PF3D7_0602100 (ATP-dependent RNA helicase, putative) in Plasmodium falciparum [C6KSM1]

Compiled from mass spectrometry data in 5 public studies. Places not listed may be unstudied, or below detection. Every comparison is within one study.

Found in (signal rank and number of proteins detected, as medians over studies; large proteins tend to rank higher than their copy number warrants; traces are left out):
* cultured cells | rank 1000 of 3800 (2 studies)
* asexual blood stage (Plasmodium falciparum with Homo sapiens) | rank 1600 of 5900 (1 study)
* cultured cells (Plasmodium falciparum with Homo sapiens) | rank 1100 of 2500 (1 study)
* gametocytes | rank 1500 of 4300 (1 study)
* stage V gametocytes | rank 1300 of 2300 (1 study)